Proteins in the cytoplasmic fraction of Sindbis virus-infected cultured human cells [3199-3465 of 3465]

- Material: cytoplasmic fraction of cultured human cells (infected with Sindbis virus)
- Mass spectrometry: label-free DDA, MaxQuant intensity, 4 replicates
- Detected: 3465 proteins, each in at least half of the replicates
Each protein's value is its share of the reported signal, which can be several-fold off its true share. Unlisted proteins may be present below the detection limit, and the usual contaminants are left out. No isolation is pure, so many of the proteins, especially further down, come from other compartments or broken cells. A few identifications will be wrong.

ECD (Protein ecdysoneless homolog): 3.8 ppm, annotated in: cytoplasm and nucleus; BNIP1 (Vesicle transport protein SEC20): 3.8 ppm, annotated in: endoplasmic reticulum and mitochondrion; FASTKD5 (FAST kinase domain-containing protein 5, mitochondrial): 3.8 ppm, annotated in: mitochondrion; RBP1 (Retinol-binding protein 1): 3.8 ppm, annotated in: cytoplasm and lipid droplet; BUD31 (Protein BUD31 homolog): 3.7 ppm, annotated in: nucleus; BLOC1S1 (Biogenesis of lysosome-related organelles complex 1 subunit 1): 3.7 ppm, annotated in: mitochondrion and cytoplasm; COL6A1 (Collagen alpha-1(VI) chain): 3.7 ppm, annotated in: secreted and extracellular space; NCR3LG1 (Natural cytotoxicity triggering receptor 3 ligand 1): 3.7 ppm, annotated in: cell membrane; ACTMAP (Actin maturation protease): 3.7 ppm, annotated in: cytoplasm; STAG2 (Cohesin subunit SA-2): 3.7 ppm, annotated in: nucleus and chromosome; HARS2 (Histidine--tRNA ligase, mitochondrial): 3.7 ppm, annotated in: mitochondrion; POLR2D (DNA-directed RNA polymerase II subunit RPB4): 3.7 ppm, annotated in: nucleus; RABAC1 (Prenylated Rab acceptor protein 1): 3.7 ppm, annotated in: cell membrane and cytoplasm; NDUFB6 (NADH dehydrogenase [ubiquinone] 1 beta subcomplex subunit 6): 3.7 ppm, annotated in: mitochondrion; NFKBIB (NF-kappa-B inhibitor beta): 3.6 ppm, annotated in: cytoplasm and nucleus; KRI1 (Protein KRI1 homolog): 3.6 ppm; TYSND1 (Peroxisomal leader peptide-processing protease): 3.6 ppm, annotated in: peroxisome; MMTAG2 (Multiple myeloma tumor-associated protein 2): 3.6 ppm; XIAP (E3 ubiquitin-protein ligase XIAP): 3.6 ppm, annotated in: cytoplasm and nucleus; HSPA13 (Heat shock 70 kDa protein 13): 3.6 ppm, annotated in: microsome and endoplasmic reticulum; CIZ1 (Cip1-interacting zinc finger protein): 3.6 ppm, annotated in: nucleus.
GPATCH8 (G patch domain-containing protein 8): 3.6 ppm; PINX1 (PIN2/TERF1-interacting telomerase inhibitor 1): 3.5 ppm, annotated in: nucleus and nucleolus; CGGBP1 (CGG triplet repeat-binding protein 1): 3.5 ppm, annotated in: nucleus; PLXNB2 (Plexin-B2): 3.5 ppm, annotated in: cell membrane; NDC80 (Kinetochore protein NDC80 homolog): 3.5 ppm, annotated in: nucleus and chromosome; POLE (DNA polymerase epsilon catalytic subunit A): 3.5 ppm, annotated in: nucleus; ASB6 (Ankyrin repeat and SOCS box protein 6): 3.5 ppm, annotated in: cytoplasm; JUP (Junction plakoglobin): 3.4 ppm, annotated in: cell junction and adherens junction; KNOP1 (Lysine-rich nucleolar protein 1): 3.4 ppm, annotated in: nucleus and nucleolus; TBC1D9B (TBC1 domain family member 9B): 3.4 ppm, annotated in: membrane; NUP88 (Nuclear pore complex protein Nup88): 3.4 ppm, annotated in: nucleus and nuclear pore complex; NR3C1 (Glucocorticoid receptor): 3.4 ppm, annotated in: cytoplasm and nucleus; WIPF2 (WAS/WASL-interacting protein family member 2): 3.4 ppm, annotated in: cytoplasm and cytoskeleton; NKAP (NF-kappa-B-activating protein): 3.4 ppm, annotated in: nucleus; MINPP1 (Multiple inositol polyphosphate phosphatase 1): 3.4 ppm, annotated in: endoplasmic reticulum and secreted; RBBP6 (E3 ubiquitin-protein ligase RBBP6): 3.3 ppm, annotated in: nucleus and nucleolus; UTP14A (U3 small nucleolar RNA-associated protein 14 homolog A): 3.3 ppm, annotated in: nucleus and nucleolus; ZNF830 (Zinc finger protein 830): 3.3 ppm, annotated in: nucleus and chromosome; MAD2L1 (Mitotic spindle assembly checkpoint protein MAD2A): 3.3 ppm, annotated in: nucleus and chromosome; HMCES (Abasic site processing protein HMCES): 3.3 ppm, annotated in: chromosome; ASF1A (Histone chaperone ASF1A): 3.3 ppm, annotated in: nucleus and chromosome.
PPHLN1 (Periphilin-1): 3.3 ppm, annotated in: nucleus and cytoplasm; SCAF11 (Protein SCAF11): 3.3 ppm, annotated in: nucleus; ADNP (Activity-dependent neuroprotector homeobox protein): 3.3 ppm, annotated in: nucleus and chromosome; MTR (Methionine synthase): 3.3 ppm, annotated in: cytoplasm; C19orf53 (Leydig cell tumor 10 kDa protein homolog): 3.3 ppm; TCAF1 (TRPM8 channel-associated factor 1): 3.2 ppm, annotated in: cell membrane; TRMT5 (tRNA (guanine(37)-N(1))-methyltransferase): 3.2 ppm, annotated in: mitochondrion and nucleus; RSRC1 (Serine/Arginine-related protein 53): 3.2 ppm, annotated in: nucleus and cytoplasm; FAM241B (Protein FAM241B): 3.2 ppm, annotated in: membrane; DDX56 (Probable ATP-dependent RNA helicase DDX56): 3.2 ppm, annotated in: nucleus and nucleolus; RSF1 (Remodeling and spacing factor 1): 3.2 ppm, annotated in: nucleus; ZNF346 (Zinc finger protein 346): 3.2 ppm, annotated in: nucleus and nucleolus; ATF7 (Cyclic AMP-dependent transcription factor ATF-7): 3.2 ppm, annotated in: nucleus and nucleoplasm; EXOC3 (Exocyst complex component 3): 3.2 ppm, annotated in: cytoplasm and perinuclear region; ERCC2 (General transcription and DNA repair factor IIH helicase subunit XPD): 3.2 ppm, annotated in: nucleus and cytoplasm; NOC2L (Nucleolar complex protein 2 homolog): 3.1 ppm, annotated in: nucleus and nucleoplasm; ATXN3 (Ataxin-3): 3.1 ppm, annotated in: nucleus and lysosome; RRM2B (Ribonucleoside-diphosphate reductase subunit M2 B): 3.1 ppm, annotated in: cytoplasm and nucleus; SMARCD1 (SWI/SNF-related matrix-associated actin-dependent regulator of chromatin subfamily D member 1): 3.1 ppm, annotated in: nucleus; USP22/USP27X (Ubiquitin carboxyl-terminal hydrolase 22): 3.1 ppm, annotated in: nucleus and cytoplasm; CLTB (Clathrin light chain B): 3.1 ppm, annotated in: cytoplasmic vesicle membrane and membrane.
AFG2A (ATPase family gene 2 protein homolog A): 3.1 ppm, annotated in: cytoplasm and mitochondrion; EXOC6 (Exocyst complex component 6): 3.1 ppm, annotated in: cytoplasm and perinuclear region; MOCS3 (Adenylyltransferase and sulfurtransferase MOCS3): 3 ppm, annotated in: cytoplasm and cytosol; ZCRB1 (Zinc finger CCHC-type and RNA-binding motif-containing protein 1): 3 ppm, annotated in: nucleus and nucleoplasm; YAP1 (Transcriptional coactivator YAP1): 3 ppm, annotated in: cytoplasm and nucleus; SLTM (SAFB-like transcription modulator): 3 ppm, annotated in: nucleus; SPAG5 (Sperm-associated antigen 5): 3 ppm, annotated in: cytoplasm and cytoskeleton; MED4 (Mediator of RNA polymerase II transcription subunit 4): 3 ppm, annotated in: nucleus; QRSL1 (Glutamyl-tRNA(Gln) amidotransferase subunit A, mitochondrial): 2.9 ppm, annotated in: mitochondrion; TIMMDC1 (Complex I assembly factor TIMMDC1, mitochondrial): 2.9 ppm, annotated in: mitochondrion; NOL11 (Nucleolar protein 11): 2.9 ppm, annotated in: nucleus and nucleolus; CHAF1A (Chromatin assembly factor 1 subunit A): 2.8 ppm, annotated in: nucleus; CCS (Copper chaperone for superoxide dismutase): 2.8 ppm, annotated in: cytoplasm; C11orf54 (Ester hydrolase C11orf54): 2.8 ppm, annotated in: nucleus and cytoplasm; CASP7 (Caspase-7): 2.8 ppm, annotated in: cytoplasm and cytosol; COMMD2 (COMM domain-containing protein 2): 2.8 ppm, annotated in: cytoplasm; NSD2 (Histone-lysine N-methyltransferase NSD2): 2.8 ppm, annotated in: nucleus and chromosome; NOL6 (Nucleolar protein 6): 2.8 ppm, annotated in: nucleus and nucleolus; CPSF2 (Cleavage and polyadenylation specificity factor subunit 2): 2.8 ppm, annotated in: nucleus; ZCCHC3 (Zinc finger CCHC domain-containing protein 3): 2.7 ppm, annotated in: cytoplasm; REXO4 (RNA exonuclease 4): 2.7 ppm, annotated in: nucleus and nucleolus.
PTDSS2 (Phosphatidylserine synthase 2): 2.7 ppm, annotated in: endoplasmic reticulum; SUN2 (SUN domain-containing protein 2): 2.7 ppm, annotated in: nucleus and endosome membrane; SATB2 (DNA-binding protein SATB2): 2.7 ppm, annotated in: nucleus; CWC22 (Pre-mRNA-splicing factor CWC22 homolog): 2.7 ppm, annotated in: nucleus; SPOUT1 (28S rRNA (uridine-N(3))-methyltransferase): 2.6 ppm, annotated in: cytoplasm and cytoskeleton; SLC12A4/SLC12A6 (Solute carrier family 12 member 4): 2.6 ppm, annotated in: cell membrane; NDUFA2 (NADH dehydrogenase [ubiquinone] 1 alpha subcomplex subunit 2): 2.6 ppm, annotated in: mitochondrion; FARP1 (FERM, ARHGEF and pleckstrin domain-containing protein 1): 2.6 ppm, annotated in: cell membrane and synapse; FAR1 (Fatty acyl-CoA reductase 1): 2.6 ppm, annotated in: peroxisome; CCNY (Cyclin-Y): 2.6 ppm, annotated in: cell membrane and nucleus; VPS53 (Vacuolar protein sorting-associated protein 53 homolog): 2.6 ppm, annotated in: Golgi and endosome membrane; GTF3C1 (General transcription factor 3C polypeptide 1): 2.6 ppm, annotated in: nucleus; DIDO1 (Death-inducer obliterator 1): 2.6 ppm, annotated in: cytoplasm and nucleus; XPC (DNA repair protein complementing XP-C cells): 2.6 ppm, annotated in: nucleus and chromosome; VWA8 (von Willebrand factor A domain-containing protein 8): 2.6 ppm, annotated in: mitochondrion and peroxisome; PRP4K (Serine/threonine-protein kinase PRP4 homolog): 2.6 ppm, annotated in: nucleus and chromosome; LAMC1 (Laminin subunit gamma-1): 2.5 ppm, annotated in: secreted and extracellular space; INO80 (Chromatin-remodeling ATPase INO80): 2.5 ppm, annotated in: cytoplasm and nucleus; ARG2 (Arginase-2, mitochondrial): 2.5 ppm, annotated in: mitochondrion; FOCAD (Focadhesin): 2.5 ppm, annotated in: cell junction and focal adhesion; BORCS6 (BLOC-1-related complex subunit 6): 2.5 ppm, annotated in: lysosome.
SUN1 (SUN domain-containing protein 1): 2.5 ppm, annotated in: nucleus; GNL3L (Guanine nucleotide-binding protein-like 3-like protein): 2.5 ppm, annotated in: nucleus and nucleolus; CDK7 (Cyclin-dependent kinase 7): 2.5 ppm, annotated in: nucleus and cytoplasm; ATF7IP (Activating transcription factor 7-interacting protein 1): 2.4 ppm, annotated in: nucleus; THOC6 (THO complex subunit 6): 2.4 ppm, annotated in: nucleus; ABLIM1 (Actin-binding LIM protein 1): 2.4 ppm, annotated in: cytoplasm and cytoskeleton; KIF22 (Kinesin-like protein KIF22): 2.4 ppm, annotated in: nucleus and cytoplasm; RPL7L1 (Ribosomal protein uL30-like): 2.3 ppm; MTF2 (Metal-response element-binding transcription factor 2): 2.3 ppm, annotated in: nucleus; TAOK1 (Serine/threonine-protein kinase TAO1): 2.3 ppm, annotated in: cytoplasm; DDX11/DDX11L8/DDX12P (ATP-dependent DNA helicase DDX11): 2.3 ppm, annotated in: nucleus and nucleolus; UBE2G1 (Ubiquitin-conjugating enzyme E2 G1): 2.3 ppm; AMFR (E3 ubiquitin-protein ligase AMFR): 2.3 ppm, annotated in: endoplasmic reticulum; DPF2 (Zinc finger protein ubi-d4): 2.3 ppm, annotated in: nucleus and cytoplasm; NXF1 (Nuclear RNA export factor 1): 2.2 ppm, annotated in: nucleus and nucleoplasm; RBPJ (Recombining binding protein suppressor of hairless): 2.2 ppm, annotated in: nucleus and cytoplasm; PARN (Poly(A)-specific ribonuclease PARN): 2.2 ppm, annotated in: nucleus and cytoplasm; NFIA (Nuclear factor 1 A-type): 2.2 ppm, annotated in: nucleus; ANO6 (Anoctamin-6): 2.2 ppm, annotated in: cell membrane; MTMR6 (Phosphatidylinositol-3,5-bisphosphate 3-phosphatase MTMR6): 2.1 ppm, annotated in: cytoplasm and endoplasmic reticulum; DSC2 (Desmocollin-2): 2.1 ppm, annotated in: cell membrane and cell junction.
AGPAT5 (1-acyl-sn-glycerol-3-phosphate acyltransferase epsilon): 2.1 ppm, annotated in: endoplasmic reticulum and nucleus; NUDT9 (ADP-ribose pyrophosphatase, mitochondrial): 2.1 ppm, annotated in: mitochondrion; TEX10 (Testis-expressed protein 10): 2.1 ppm, annotated in: nucleus and nucleoplasm; ORC5 (Origin recognition complex subunit 5): 2.1 ppm, annotated in: nucleus and chromosome; NUDT16L1 (Tudor-interacting repair regulator protein): 2 ppm, annotated in: nucleus; SKA3 (Spindle and kinetochore-associated protein 3): 2 ppm, annotated in: cytoplasm and cytoskeleton; SETD1A (Histone-lysine N-methyltransferase SETD1A): 2 ppm, annotated in: nucleus and chromosome; INTS14 (Integrator complex subunit 14): 2 ppm, annotated in: nucleus; PHF14 (PHD finger protein 14): 2 ppm, annotated in: nucleus and chromosome; METTL15 (12S rRNA N(4)-cytidine methyltransferase METTL15): 2 ppm, annotated in: mitochondrion; TPX2 (Targeting protein for Xklp2): 2 ppm, annotated in: nucleus and cytoplasm; NRP1 (Neuropilin-1): 2 ppm, annotated in: secreted and mitochondrion; PCF11 (Pre-mRNA cleavage complex 2 protein Pcf11): 2 ppm, annotated in: nucleus; ATP6AP2 (Renin receptor): 2 ppm, annotated in: endoplasmic reticulum and lysosome; PAIP2 (Polyadenylate-binding protein-interacting protein 2): 1.9 ppm, annotated in: cytoplasm; KIFC1 (Kinesin-like protein KIFC1): 1.9 ppm, annotated in: nucleus and cytoplasm; WDR48 (WD repeat-containing protein 48): 1.9 ppm, annotated in: nucleus and cytoplasm; VCPIP1 (Deubiquitinating protein VCPIP1): 1.9 ppm, annotated in: nucleus and cytoplasm; ZMYM2 (Zinc finger MYM-type protein 2): 1.9 ppm, annotated in: nucleus; BUD23 (18S rRNA (guanine-N(7))-methyltransferase): 1.9 ppm, annotated in: nucleus and nucleoplasm; PAK1IP1 (p21-activated protein kinase-interacting protein 1): 1.9 ppm, annotated in: nucleus and nucleolus.
DLGAP5 (Disks large-associated protein 5): 1.9 ppm, annotated in: nucleus and cytoplasm; SMARCA1 (SWI/SNF-related matrix-associated actin-dependent regulator of chromatin subfamily A member 1): 1.9 ppm, annotated in: nucleus and chromosome; DROSHA (Ribonuclease 3): 1.9 ppm, annotated in: nucleus and nucleolus; GTF3C2 (General transcription factor 3C polypeptide 2): 1.9 ppm, annotated in: nucleus; NOM1 (Nucleolar MIF4G domain-containing protein 1): 1.8 ppm, annotated in: nucleus and nucleolus; STRBP (Spermatid perinuclear RNA-binding protein): 1.8 ppm, annotated in: cytoplasm; KCT2 (Keratinocyte-associated transmembrane protein 2): 1.8 ppm, annotated in: membrane; TTC7B (Tetratricopeptide repeat protein 7B): 1.8 ppm, annotated in: cytoplasm and cytosol; NEFL (Neurofilament light polypeptide): 1.8 ppm, annotated in: cell projection and axon; ABCC4 (ATP-binding cassette sub-family C member 4): 1.8 ppm, annotated in: basolateral cell membrane and apical cell membrane; PREPL (Prolyl endopeptidase-like): 1.8 ppm, annotated in: cytoplasm and cytosol; TOR3A (Torsin-3A): 1.7 ppm, annotated in: cytoplasm and endoplasmic reticulum; GCAT (2-amino-3-ketobutyrate coenzyme A ligase, mitochondrial): 1.7 ppm, annotated in: mitochondrion and nucleus; FBXO4 (F-box only protein 4): 1.7 ppm, annotated in: cytoplasm; TAF6 (Transcription initiation factor TFIID subunit 6): 1.7 ppm, annotated in: nucleus; EZH2 (Histone-lysine N-methyltransferase EZH2): 1.7 ppm, annotated in: nucleus; POLR2L (DNA-directed RNA polymerases I, II, and III subunit RPABC5): 1.6 ppm, annotated in: nucleus and nucleolus; EIF4ENIF1 (Eukaryotic translation initiation factor 4E transporter): 1.6 ppm, annotated in: cytoplasm and p-body; UTP18 (U3 small nucleolar RNA-associated protein 18 homolog): 1.6 ppm, annotated in: nucleus and nucleolus; CCDC88A (Girdin): 1.6 ppm, annotated in: cell membrane and cytoplasm; GNG12 (Guanine nucleotide-binding protein G(I)/G(S)/G(O) subunit gamma-12): 1.6 ppm, annotated in: cell membrane.
ARFGAP3 (ADP-ribosylation factor GTPase-activating protein 3): 1.5 ppm, annotated in: cytoplasm and Golgi; KDM5B (Lysine-specific demethylase 5B): 1.5 ppm, annotated in: nucleus; MBD1 (Methyl-CpG-binding domain protein 1): 1.5 ppm, annotated in: nucleus and chromosome; CAAP1 (Caspase activity and apoptosis inhibitor 1): 1.5 ppm; CCDC22 (Coiled-coil domain-containing protein 22): 1.5 ppm, annotated in: endosome and cytoplasm; SQOR (Sulfide:quinone oxidoreductase, mitochondrial): 1.5 ppm, annotated in: mitochondrion; GFER (FAD-linked sulfhydryl oxidase ALR): 1.5 ppm, annotated in: mitochondrion and cytoplasm; WDR75 (WD repeat-containing protein 75): 1.5 ppm, annotated in: nucleus and nucleolus; PIGT (GPI-anchor transamidase component PIGT): 1.5 ppm, annotated in: endoplasmic reticulum; MEN1 (Menin): 1.5 ppm, annotated in: nucleus; BMI1/PCGF2 (Polycomb complex protein BMI-1): 1.5 ppm, annotated in: nucleus and cytoplasm; ANAPC5 (Anaphase-promoting complex subunit 5): 1.5 ppm, annotated in: nucleus and cytoplasm; PTDSS1 (Phosphatidylserine synthase 1): 1.4 ppm, annotated in: endoplasmic reticulum; EED (Polycomb protein EED): 1.4 ppm, annotated in: nucleus and chromosome; EHMT2 (Histone-lysine N-methyltransferase EHMT2): 1.4 ppm, annotated in: nucleus and chromosome; NCAPH2 (Condensin-2 complex subunit H2): 1.4 ppm, annotated in: nucleus and chromosome; PDCD4 (Programmed cell death protein 4): 1.4 ppm, annotated in: nucleus and cytoplasm; PPAN (Suppressor of SWI4 1 homolog): 1.3 ppm, annotated in: nucleus and nucleolus; SFT2D3 (Vesicle transport protein SFT2C): 1.3 ppm, annotated in: membrane; SMC5 (Structural maintenance of chromosomes protein 5): 1.3 ppm, annotated in: nucleus and chromosome; INTS3 (Integrator complex subunit 3): 1.3 ppm, annotated in: nucleus and cytoplasm.
NOL12 (Nucleolar protein 12): 1.3 ppm, annotated in: nucleus and nucleolus; BLOC1S3 (Biogenesis of lysosome-related organelles complex 1 subunit 3): 1.3 ppm, annotated in: cytoplasm; TMEM14C (Transmembrane protein 14C): 1.2 ppm, annotated in: mitochondrion; HIF1AN (Hypoxia-inducible factor 1-alpha inhibitor): 1.2 ppm, annotated in: nucleus and cytoplasm; USP3 (Ubiquitin carboxyl-terminal hydrolase 3): 1.2 ppm, annotated in: nucleus and cytoplasm; BRAT1 (Integrator complex assembly factor BRAT1): 1.2 ppm, annotated in: nucleus and cytoplasm; SPEN (Msx2-interacting protein): 1.2 ppm, annotated in: nucleus; DDX10 (Probable ATP-dependent RNA helicase DDX10): 1.2 ppm, annotated in: cytoplasm and nucleus; NUP160 (Nuclear pore complex protein Nup160): 1.2 ppm, annotated in: nucleus and nuclear pore complex; MAP7D1 (MAP7 domain-containing protein 1): 1.2 ppm, annotated in: cytoplasm and cytoskeleton; NOL10 (Nucleolar protein 10): 1.2 ppm, annotated in: nucleus and nucleolus; COIL (Coilin): 1.2 ppm, annotated in: nucleus and cajal body; TTK (Dual specificity protein kinase TTK): 1.2 ppm; BAZ1A (Bromodomain adjacent to zinc finger domain protein 1A): 1.1 ppm, annotated in: nucleus; RRP9 (U3 small nucleolar RNA-interacting protein 2): 1.1 ppm, annotated in: nucleus and nucleolus; CDCA5 (Sororin): 1.1 ppm, annotated in: nucleus and chromosome; VIRMA (Protein virilizer homolog): 1.1 ppm, annotated in: nucleus and nucleoplasm; SMC6 (Structural maintenance of chromosomes protein 6): 1.1 ppm, annotated in: nucleus and chromosome; GOLGA2 (Golgin subfamily A member 2): 1.1 ppm, annotated in: Golgi and endoplasmic reticulum; HLTF (Helicase-like transcription factor): 1.1 ppm, annotated in: cytoplasm and nucleus; SPIN1 (Spindlin-1): 1 ppm, annotated in: nucleus and nucleolus.
MBD2 (Methyl-CpG-binding domain protein 2): 1 ppm, annotated in: nucleus and chromosome; PAXIP1 (PAX-interacting protein 1): 1 ppm, annotated in: nucleus and chromosome; VPS18 (Vacuolar protein sorting-associated protein 18 homolog): 0.99 ppm, annotated in: late endosome membrane and lysosome; MOSPD2 (Motile sperm domain-containing protein 2): 0.98 ppm, annotated in: endoplasmic reticulum; KIAA1671 (Uncharacterized protein KIAA1671): 0.97 ppm; NSUN5 (28S rRNA (cytosine-C(5))-methyltransferase): 0.97 ppm, annotated in: nucleus and nucleolus; CCDC137 (Coiled-coil domain-containing protein 137): 0.96 ppm, annotated in: chromosome; MPRIP (Myosin phosphatase Rho-interacting protein): 0.95 ppm, annotated in: cytoplasm and cytoskeleton; ERCC3 (General transcription and DNA repair factor IIH helicase/translocase subunit XPB): 0.95 ppm, annotated in: nucleus; INTS5 (Integrator complex subunit 5): 0.94 ppm, annotated in: nucleus and cytoplasm; USF2 (Upstream stimulatory factor 2): 0.92 ppm, annotated in: nucleus; ALG6 (Dolichyl pyrophosphate Man9GlcNAc2 alpha-1,3-glucosyltransferase): 0.91 ppm, annotated in: endoplasmic reticulum; CERS6 (Ceramide synthase 6): 0.89 ppm, annotated in: endoplasmic reticulum; DHX33 (ATP-dependent RNA helicase DHX33): 0.87 ppm, annotated in: nucleus and nucleolus; PBX1 (Pre-B-cell leukemia transcription factor 1): 0.86 ppm, annotated in: nucleus; TBC1D24 (TBC1 domain family member 24): 0.84 ppm, annotated in: cell membrane and cytoplasm; CREB1 (Cyclic AMP-responsive element-binding protein 1): 0.82 ppm, annotated in: nucleus; RBM7 (RNA-binding protein 7): 0.81 ppm, annotated in: nucleus and nucleoplasm; WDR6 (tRNA (34-2'-O)-methyltransferase regulator WDR6): 0.8 ppm, annotated in: cytoplasm; NRDE2 (Nuclear exosome regulator NRDE2): 0.8 ppm, annotated in: nucleus and nucleolus; NSA2 (Ribosome biogenesis protein NSA2 homolog): 0.78 ppm, annotated in: nucleus and nucleolus.
POLR1A (DNA-directed RNA polymerase I subunit RPA1): 0.78 ppm, annotated in: nucleus and nucleolus; P3H3 (Prolyl 3-hydroxylase 3): 0.73 ppm, annotated in: endoplasmic reticulum; FYN (Tyrosine-protein kinase Fyn): 0.72 ppm, annotated in: cytoplasm and nucleus; DPH1 (2-(3-amino-3-carboxypropyl)histidine synthase subunit 1): 0.72 ppm, annotated in: nucleus and cytoplasm; LYN (Tyrosine-protein kinase Lyn): 0.71 ppm, annotated in: cell membrane and nucleus; PBX2 (Pre-B-cell leukemia transcription factor 2): 0.69 ppm, annotated in: nucleus; NOP53 (Ribosome biogenesis protein NOP53): 0.67 ppm, annotated in: nucleus and nucleolus; TNRC6B (Trinucleotide repeat-containing gene 6B protein): 0.66 ppm, annotated in: cytoplasm and p-body; RTL8A/RTL8B/RTL8C (Retrotransposon Gag-like protein 8A): 0.63 ppm; GTF3C3 (General transcription factor 3C polypeptide 3): 0.61 ppm, annotated in: nucleus; RALGAPA1 (Ral GTPase-activating protein subunit alpha-1): 0.6 ppm, annotated in: cytoplasm and nucleus; CST3 (Cystatin-C): 0.6 ppm, annotated in: secreted; CAV1/CAV3 (Caveolin-1): 0.59 ppm, annotated in: Golgi and cell membrane; PML (Protein PML): 0.58 ppm, annotated in: nucleus and nucleoplasm; PIK3R4 (Phosphoinositide 3-kinase regulatory subunit 4): 0.55 ppm, annotated in: late endosome and cytoplasmic vesicle; VEZF1 (Vascular endothelial zinc finger 1): 0.53 ppm, annotated in: nucleus; NOP10 (H/ACA ribonucleoprotein complex subunit 3): 0.53 ppm, annotated in: nucleus and nucleolus; UBE2G2 (Ubiquitin-conjugating enzyme E2 G2): 0.52 ppm, annotated in: endoplasmic reticulum and lipid droplet; DHX57 (Putative ATP-dependent RNA helicase DHX57): 0.51 ppm; PHF3 (PHD finger protein 3): 0.5 ppm; AFF4 (AF4/FMR2 family member 4): 0.48 ppm, annotated in: nucleus and chromosome.
ZNF629 (Zinc finger protein 629): 0.46 ppm, annotated in: nucleus; PTPN13 (Tyrosine-protein phosphatase non-receptor type 13): 0.46 ppm, annotated in: cytoplasm and cytoskeleton; GLG1 (Golgi apparatus protein 1): 0.46 ppm, annotated in: Golgi and cytoplasm; NAGLU (Alpha-N-acetylglucosaminidase): 0.45 ppm, annotated in: lysosome; ZMYM3 (Zinc finger MYM-type protein 3): 0.39 ppm, annotated in: nucleus; CPSF4 (Cleavage and polyadenylation specificity factor subunit 4): 0.37 ppm, annotated in: nucleus; INTS11 (Integrator complex subunit 11): 0.34 ppm, annotated in: nucleus and cytoplasm; INTS13 (Integrator complex subunit 13): 0.33 ppm, annotated in: nucleus and cytoplasm; DDX52 (Probable ATP-dependent RNA helicase DDX52): 0.32 ppm, annotated in: nucleus and nucleolus; DMAP1 (DNA methyltransferase 1-associated protein 1): 0.28 ppm, annotated in: nucleus and cytoplasm; PIK3R2/PIK3R1/PIK3R3 (Phosphatidylinositol 3-kinase regulatory subunit beta): 0.26 ppm; PCIF1 (mRNA (2'-O-methyladenosine-N(6)-)-methyltransferase): 0.25 ppm, annotated in: nucleus; PTPRG (Receptor-type tyrosine-protein phosphatase gamma): 0.25 ppm, annotated in: membrane; MED23 (Mediator of RNA polymerase II transcription subunit 23): 0.18 ppm, annotated in: nucleus; KIDINS220 (Kinase D-interacting substrate of 220 kDa): 0.1 ppm, annotated in: membrane and late endosome.